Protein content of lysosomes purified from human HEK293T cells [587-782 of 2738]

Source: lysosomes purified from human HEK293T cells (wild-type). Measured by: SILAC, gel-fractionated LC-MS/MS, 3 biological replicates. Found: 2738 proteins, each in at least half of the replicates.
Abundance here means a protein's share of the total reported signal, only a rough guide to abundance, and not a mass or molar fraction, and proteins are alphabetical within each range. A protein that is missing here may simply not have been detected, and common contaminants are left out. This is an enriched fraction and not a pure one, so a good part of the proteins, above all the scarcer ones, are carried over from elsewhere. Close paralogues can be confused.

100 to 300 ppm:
Long-chain-fatty-acid--CoA ligase 4 (ACSL4): annotated in: mitochondrion and peroxisome; S-adenosylhomocysteine hydrolase-like protein 1 (AHCYL1): annotated in: endoplasmic reticulum and cytoplasm; Adenylate kinase 2, mitochondrial (AK2): annotated in: mitochondrion; Anthrax toxin receptor 1 (ANTXR1): annotated in: cell membrane and cell projection; Annexin A5 (ANXA5); AP-2 complex subunit alpha-2 (AP2A2): annotated in: cell membrane and membrane; AP-3 complex subunit delta-1 (AP3D1): annotated in: cytoplasm and Golgi; AP-3 complex subunit mu-1 (AP3M1): annotated in: Golgi and cytoplasmic vesicle membrane; Amyloid-beta precursor protein (APP): annotated in: cell membrane and membrane; Phospholipid-transporting ATPase IG (ATP11C): annotated in: cell membrane and endoplasmic reticulum; Plasma membrane calcium-transporting ATPase 1 (ATP2B1): annotated in: cell membrane and basolateral cell membrane; Calcium-transporting ATPase type 2C member 1 (ATP2C1): annotated in: Golgi; ATP synthase F(1) complex subunit gamma, mitochondrial (ATP5F1C): annotated in: mitochondrion; Ataxin-10 (ATXN10): annotated in: cytoplasm and perinuclear region; Beta-secretase 1 (BACE1): annotated in: cell membrane and Golgi; Biogenesis of lysosome-related organelles complex 1 subunit 2 (BLOC1S2): annotated in: cytoplasm and cytoskeleton; Calcyclin-binding protein (CACYBP): annotated in: nucleus and cytoplasm; F-actin-capping protein subunit alpha-1 (CAPZA1): annotated in: cytoplasm and cytoskeleton; Leucine-rich repeat transmembrane protein CCDC168 (CCDC168): annotated in: membrane; PAT complex subunit CCDC47 (CCDC47): annotated in: endoplasmic reticulum and rough endoplasmic reticulum membrane; Cell cycle progression protein 1 (CCPG1): annotated in: cytoplasmic granule membrane.
Hsp90 co-chaperone Cdc37 (CDC37): annotated in: cytoplasm; Charged multivesicular body protein 4b (CHMP4B): annotated in: cytoplasm and cytosol; Citron Rho-interacting kinase (CIT): annotated in: cytoplasm; H(+)/Cl(-) exchange transporter 3 (CLCN3): annotated in: early endosome membrane and late endosome membrane; Cytochrome c oxidase subunit 4 isoform 1, mitochondrial (COX4I1): annotated in: mitochondrion; Cytochrome c oxidase subunit 5A, mitochondrial (COX5A): annotated in: mitochondrion; Casein kinase I isoform alpha (CSNK1A1): annotated in: cytoplasm and cytoskeleton; Catenin beta-1 (CTNNB1): annotated in: cytoplasm and nucleus; Catenin delta-1 (CTNND1): annotated in: cell junction and adherens junction; Cystinosin (CTNS): annotated in: lysosome and melanosome membrane; Src substrate cortactin (CTTN): annotated in: cytoplasm and cytoskeleton; Nucleolar RNA helicase 2 (DDX21): annotated in: nucleus and nucleolus; Diablo IAP-binding mitochondrial protein (DIABLO): annotated in: mitochondrion and cytoplasm; Dihydrolipoyllysine-residue acetyltransferase component of pyruvate dehydrogenase complex, mitochondrial (DLAT): annotated in: mitochondrion; DnaJ homolog subfamily A member 2 (DNAJA2): annotated in: membrane; DnaJ homolog subfamily B member 11 (DNAJB11): annotated in: endoplasmic reticulum; DnaJ homolog subfamily C member 5 (DNAJC5): annotated in: cytoplasm and cytosol; Dynamin-1-like protein (DNM1L): annotated in: cytoplasm and cytosol; Developmentally-regulated GTP-binding protein 1 (DRG1): annotated in: nucleus and cytoplasm; Desmocollin-2 (DSC2): annotated in: cell membrane and cell junction; Endothelin-converting enzyme 1 (ECE1): annotated in: cell membrane.
Enoyl-CoA hydratase, mitochondrial (ECHS1): annotated in: mitochondrion; Enoyl-CoA delta isomerase 2 (ECI2): annotated in: mitochondrion and peroxisome; Eukaryotic translation initiation factor 2 subunit 1 (EIF2S1): annotated in: cytoplasm and stress granule; Eukaryotic initiation factor 4A-III (EIF4A3): annotated in: nucleus and cytoplasm; Eukaryotic translation initiation factor 4 gamma 1 (EIF4G1): annotated in: cytoplasm and nucleus; Eukaryotic translation initiation factor 5 (EIF5): annotated in: cytoplasm; Protein 4.1 (EPB41): annotated in: cytoplasm and cytoskeleton; Band 4.1-like protein 2 (EPB41L2): annotated in: cytoplasm and cytoskeleton; Ephrin type-A receptor 2 (EPHA2): annotated in: cell membrane and cell projection; Ephrin type-A receptor 7 (EPHA7): annotated in: cell membrane; FAS-associated factor 2 (FAF2): annotated in: cytoplasm and lipid droplet; Fumarate hydratase, mitochondrial (FH): annotated in: mitochondrion and cytoplasm; Peptidyl-prolyl cis-trans isomerase FKBP10 (FKBP10): annotated in: endoplasmic reticulum; Ferric-chelate reductase 1 (FRRS1): annotated in: membrane; Gamma-aminobutyric acid receptor-associated protein-like 2 (GABARAPL2): annotated in: cytoplasmic vesicle and autophagosome; Polypeptide N-acetylgalactosaminyltransferase 2 (GALNT2): annotated in: Golgi and secreted; Rab GDP dissociation inhibitor beta (GDI2): annotated in: cytoplasm and membrane; Guanine nucleotide-binding protein G(i) subunit alpha-1 (GNAI1): annotated in: nucleus and cytoplasm; Golgin subfamily A member 5 (GOLGA5): annotated in: Golgi; Growth factor receptor-bound protein 2 (GRB2): annotated in: nucleus and cytoplasm; Glutathione S-transferase P (GSTP1): annotated in: cytoplasm and mitochondrion.
Histone H2A type 1 (H2AC11): annotated in: nucleus and chromosome; Lymphoid-specific helicase (HELLS): annotated in: nucleus; Hepatocyte growth factor-regulated tyrosine kinase substrate (HGS): annotated in: cytoplasm and early endosome membrane; Heat shock 70 kDa protein 4 (HSPA4): annotated in: cytoplasm; Isocitrate dehydrogenase [NADP], mitochondrial (IDH2): annotated in: mitochondrion; Interferon-induced transmembrane protein 1 (IFITM1): annotated in: cell membrane and lysosome; Integral membrane protein 2C (ITM2C): annotated in: lysosome and cell membrane; Kelch-like ECH-associated protein 1 (KEAP1): annotated in: cytoplasm and nucleus; Kinesin-like protein KIF1B (KIF1B): annotated in: cytoplasm and cytoskeleton; Chromosome-associated kinesin KIF4A (KIF4A): annotated in: nucleus and cytoplasm; Importin subunit alpha-1 (KPNA2): annotated in: cytoplasm and nucleus; Vesicular integral-membrane protein VIP36 (LMAN2): annotated in: endoplasmic reticulum and Golgi; Lysosomal cobalamin transport escort protein LMBD1 (LMBRD1): annotated in: endoplasmic reticulum and lysosome; Lipolysis-stimulated lipoprotein receptor (LSR): annotated in: cell membrane and cell junction; Lanosterol synthase (LSS): annotated in: endoplasmic reticulum; Microtubule-associated protein 1B (MAP1B): annotated in: cytoplasm and cytoskeleton; Acyl-coenzyme A thioesterase MBLAC2 (MBLAC2): annotated in: endoplasmic reticulum and cell membrane; Transport and Golgi organization protein 1 homolog (MIA3): annotated in: endoplasmic reticulum; Cytochrome c oxidase subunit 2 (MT-CO2): annotated in: mitochondrion; Protein LYRIC (MTDH): annotated in: endoplasmic reticulum and nucleus; Monofunctional C1-tetrahydrofolate synthase, mitochondrial (MTHFD1L): annotated in: mitochondrion.
Nascent polypeptide-associated complex subunit alpha (NACA): annotated in: cytoplasm and nucleus; Nucleosome assembly protein 1-like 1 (NAP1L1): annotated in: nucleus and melanosome; Gamma-soluble NSF attachment protein (NAPG): annotated in: membrane and Golgi; Nucleolin (NCL): annotated in: nucleus and nucleolus; NEDD4 family-interacting protein 2 (NDFIP2): annotated in: endosome membrane and Golgi; Neogenin (NEO1): annotated in: cell membrane; Na(+)/H(+) exchange regulatory cofactor NHE-RF2 (NHERF2): annotated in: endomembrane system and nucleus; Nischarin (NISCH): annotated in: cell membrane and cytoplasm; Nucleoside diphosphate kinase A (NME1): annotated in: cytoplasm and nucleus; Nucleoside diphosphate kinase (NME1-NME2); Non-POU domain-containing octamer-binding protein (NONO): annotated in: nucleus and nucleolus; GTPase NRas (NRAS): annotated in: cell membrane and Golgi; Nuclear mitotic apparatus protein 1 (NUMA1): annotated in: nucleus and nucleoplasm; Oxysterol-binding protein-related protein 1 (OSBPL1A): annotated in: late endosome; Succinyl-CoA:3-ketoacid coenzyme A transferase 1, mitochondrial (OXCT1): annotated in: mitochondrion; Prolyl 4-hydroxylase subunit alpha-1 (P4HA1): annotated in: endoplasmic reticulum; Protein kinase C and casein kinase substrate in neurons protein 3 (PACSIN3): annotated in: cytoplasm and cell membrane; PDZ domain-containing protein 8 (PDZD8): annotated in: endoplasmic reticulum; Xaa-Pro dipeptidase (PEPD); Serine/threonine-protein phosphatase PGAM5, mitochondrial (PGAM5): annotated in: mitochondrion; Membrane-associated progesterone receptor component 2 (PGRMC2): annotated in: membrane and nucleus.
Type 1 phosphatidylinositol 4,5-bisphosphate 4-phosphatase (PIP4P1): annotated in: late endosome membrane and lysosome; Mitochondrial-processing peptidase subunit beta (PMPCB): annotated in: mitochondrion; NADPH--cytochrome P450 reductase (POR): annotated in: endoplasmic reticulum; Serine/threonine-protein phosphatase 2A 65 kDa regulatory subunit A alpha isoform (PPP2R1A): annotated in: cytoplasm and nucleus; Peroxiredoxin-6 (PRDX6): annotated in: cytoplasm and lysosome; cAMP-dependent protein kinase type I-alpha regulatory subunit (PRKAR1A): annotated in: cell membrane; Pre-mRNA-processing factor 19 (PRPF19): annotated in: nucleus and nucleoplasm; Proteasome subunit beta type-2 (PSMB2): annotated in: cytoplasm and nucleus; Ras-related protein Rab-1B (RAB1B): annotated in: cytoplasm and membrane; Ras-related protein Rab-3A (RAB3A): annotated in: cytoplasm and cytosol; Ras-related protein Rab-5B (RAB5B): annotated in: cell membrane and early endosome membrane; Ras-related protein Rab-6A (RAB6A): annotated in: Golgi and cytoplasmic vesicle; Ras-related C3 botulinum toxin substrate 1 (RAC1): annotated in: cell membrane and melanosome; Ras-related C3 botulinum toxin substrate 3 (RAC3): annotated in: cytoplasm and endomembrane system; DNA repair protein RAD50 (RAD50): annotated in: nucleus and chromosome; E3 SUMO-protein ligase RanBP2 (RANBP2): annotated in: nucleus and nuclear pore complex; Ran GTPase-activating protein 1 (RANGAP1): annotated in: cytoplasm and nucleus; Reticulocalbin-2 (RCN2): annotated in: endoplasmic reticulum; Rho-related GTP-binding protein RhoG (RHOG): annotated in: cell membrane; E3 ubiquitin-protein ligase RNF149 (RNF149): annotated in: membrane; Roundabout homolog 1 (ROBO1): annotated in: cell membrane and cell projection.
Large ribosomal subunit protein uL1 (RPL10A): annotated in: cytoplasm; Large ribosomal subunit protein uL13 (RPL13A): annotated in: cytoplasm; Large ribosomal subunit protein uL14 (RPL23): annotated in: cytoplasm; Large ribosomal subunit protein uL23 (RPL23A): annotated in: cytoplasm and nucleus; Large ribosomal subunit protein eL28 (RPL28): annotated in: cytoplasm; Large ribosomal subunit protein uL29 (RPL35): annotated in: cytoplasm; Small ribosomal subunit protein uS11 (RPS14): annotated in: cytoplasm and nucleus; Small ribosomal subunit protein eS19 (RPS19): annotated in: cytoplasm and nucleus; Small ribosomal subunit protein eS6 (RPS6): annotated in: cytoplasm and nucleus; Small ribosomal subunit protein eS8 (RPS8): annotated in: cytoplasm and membrane; Small ribosomal subunit protein uS4 (RPS9): annotated in: cytoplasm and nucleus; Ras-related GTP-binding protein B (RRAGB): annotated in: cytoplasm and lysosome; SAP domain-containing ribonucleoprotein (SARNP): annotated in: nucleus; Secretory carrier-associated membrane protein 2 (SCAMP2): annotated in: Golgi and recycling endosome membrane; Scavenger receptor class F member 2 (SCARF2): annotated in: membrane; Succinate dehydrogenase [ubiquinone] flavoprotein subunit, mitochondrial (SDHA): annotated in: mitochondrion; Septin-11 (SEPTIN11): annotated in: cytoplasm and cytoskeleton; Septin-7 (SEPTIN7): annotated in: cytoplasm and chromosome; Serine incorporator 1 (SERINC1): annotated in: endoplasmic reticulum; Splicing factor 3B subunit 3 (SF3B3): annotated in: nucleus; Splicing factor, proline- and glutamine-rich (SFPQ): annotated in: nucleus and cytoplasm.
SID1 transmembrane family member 2 (SIDT2): annotated in: lysosome and cell membrane; Natural resistance-associated macrophage protein 2 (SLC11A2); Solute carrier family 12 member 9 (SLC12A9): annotated in: cell membrane and lysosome; Sodium-dependent phosphate transporter 1 (SLC20A1): annotated in: cell membrane; Electrogenic aspartate/glutamate antiporter SLC25A13, mitochondrial (SLC25A13): annotated in: mitochondrion; ADP/ATP translocase 3 (SLC25A6): annotated in: mitochondrion and membrane; Sodium-coupled neutral amino acid transporter 7 (SLC38A7): annotated in: lysosome and cell projection; Large neutral amino acids transporter small subunit 1 (SLC7A5): annotated in: apical cell membrane and cell membrane; Slit homolog 2 protein (SLIT2): annotated in: secreted; Guanine nucleotide exchange protein SMCR8 (SMCR8): annotated in: cytoplasm and nucleus; Synaptosomal-associated protein 29 (SNAP29): annotated in: cytoplasm and Golgi; Sorting nexin-2 (SNX2): annotated in: early endosome membrane and cell projection; Superoxide dismutase [Cu-Zn] (SOD1): annotated in: cytoplasm and nucleus; Sortilin (SORT1): annotated in: Golgi and endosome membrane; Signal peptide peptidase-like 2A (SPPL2A): annotated in: late endosome membrane and lysosome; Serine palmitoyltransferase 1 (SPTLC1): annotated in: endoplasmic reticulum; Sequestosome-1 (SQSTM1): annotated in: cytoplasmic vesicle and autophagosome; Stress-induced-phosphoprotein 1 (STIP1): annotated in: cytoplasm and nucleus; Serine/threonine-protein kinase 26 (STK26): annotated in: cytoplasm and Golgi; Syntaxin-10 (STX10): annotated in: Golgi; Activated RNA polymerase II transcriptional coactivator p15 (SUB1): annotated in: nucleus.
Synapse-associated protein 1 (SYAP1): annotated in: cytoplasm and perinuclear region; Heterogeneous nuclear ribonucleoprotein Q (SYNCRIP): annotated in: cytoplasm and microsome; Transmembrane 9 superfamily member 3 (TM9SF3): annotated in: membrane; Cell cycle control protein 50A (TMEM30A): annotated in: membrane and cell membrane; Transmembrane protein 43 (TMEM43): annotated in: endoplasmic reticulum and nucleus; TATA element modulatory factor (TMF1): annotated in: cytoplasm and nucleus; Toll-interacting protein (TOLLIP): annotated in: cytoplasm and endosome; Torsin-1A-interacting protein 1 (TOR1AIP1): annotated in: nucleus; Tropomyosin alpha-3 chain (TPM3): annotated in: cytoplasm and cytoskeleton; Transcription intermediary factor 1-beta (TRIM28): annotated in: nucleus; Tetraspanin-7 (TSPAN7): annotated in: membrane; Tubulin alpha chain-like 3 (TUBAL3): annotated in: cytoplasm and cytoskeleton; Thioredoxin-like protein 1 (TXNL1): annotated in: cytoplasm and nucleus; Ceramide glucosyltransferase (UGCG): annotated in: Golgi; UDP-glucose:glycoprotein glucosyltransferase 1 (UGGT1): annotated in: endoplasmic reticulum; Cytochrome b-c1 complex subunit Rieske, mitochondrial (UQCRFS1): annotated in: mitochondrion; Vesicle-associated membrane protein 3 (VAMP3): annotated in: early endosome membrane and recycling endosome membrane; Vang-like protein 1 (VANGL1): annotated in: cell membrane; Valine--tRNA ligase (VARS1); Vinculin (VCL): annotated in: cell membrane and cell junction; Vacuolar protein sorting-associated protein 18 homolog (VPS18): annotated in: late endosome membrane and lysosome.
Vacuolar protein sorting-associated protein 33A (VPS33A): annotated in: cytoplasmic vesicle and late endosome membrane; Vam6/Vps39-like protein (VPS39): annotated in: cytoplasm and lysosome; X-ray repair cross-complementing protein 5 (XRCC5): annotated in: nucleus and nucleolus; Y-box-binding protein 1 (YBX1): annotated in: cytoplasm and nucleus; 14-3-3 protein eta (YWHAH); Palmitoyltransferase ZDHHC20 (ZDHHC20): annotated in: Golgi and cell membrane; CAAX prenyl protease 1 homolog (ZMPSTE24): annotated in: endoplasmic reticulum and nucleus.